# Canis lupus Heat shock protein family A (Hsp70) member 5 (HSPA5)

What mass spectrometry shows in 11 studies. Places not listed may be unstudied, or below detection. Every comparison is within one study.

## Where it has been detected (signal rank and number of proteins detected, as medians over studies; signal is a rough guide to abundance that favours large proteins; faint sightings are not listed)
endothelial colony-forming cells — no. 33 of 7200 (1 study)
MDCK cells (Canis lupus familiaris with Influenza A virus) — no. 45 of 1300 (1 study)
SI-6 cells (Canis lupus familiaris with Influenza A virus) — no. 48 of 1300 (1 study)
mammary tumor — no. 180 of 2000 (1 study)
mammary gland stroma — no. 86 of 160 (1 study)
bone — no. 72 of 110 (1 study)
cerebrospinal fluid — no. 290 of 1000 (1 study)

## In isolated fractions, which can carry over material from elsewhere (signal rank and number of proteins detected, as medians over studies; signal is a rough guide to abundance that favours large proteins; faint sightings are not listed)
jejunum, mucus — no. 36 of 3500 (1 study)
duodenum, mucus — no. 41 of 3300 (1 study)
ileum, mucus — no. 41 of 3100 (1 study)
adipose-derived mesenchymal stem cells, culture medium — no. 21 of 580 (2 studies, 15 to 27)
distal colon, mucus — no. 70 of 3600 (1 study)
proximal colon, mucus — no. 69 of 3200 (1 study)
cecum, mucus — no. 65 of 2700 (1 study)
cerebrospinal fluid, depleted of abundant proteins — no. 250 of 1100 (1 study)
dog uterine stromal cells, extracellular vesicles — no. 430 of 2200 (1 study)
cerebrospinal fluid, SEC fraction 5 — no. 340 of 1200 (1 study)

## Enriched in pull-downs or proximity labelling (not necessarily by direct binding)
claudin 14 pull-down vs GFP alone — anti-GFP pull-downs from MDCK-C7 cells expressing tagged human claudins or GFP — 5.2x (n=4)
claudin 18.2 pull-down vs GFP alone — anti-GFP pull-downs from MDCK-C7 cells expressing tagged human claudins or GFP — 2.4x (n=4)
claudin 5 pull-down vs GFP alone — anti-GFP pull-downs from MDCK-C7 cells expressing tagged human claudins or GFP — 7.1x (n=4)
claudin 9 pull-down vs GFP alone — anti-GFP pull-downs from MDCK-C7 cells expressing tagged human claudins or GFP — 3.1x (n=4)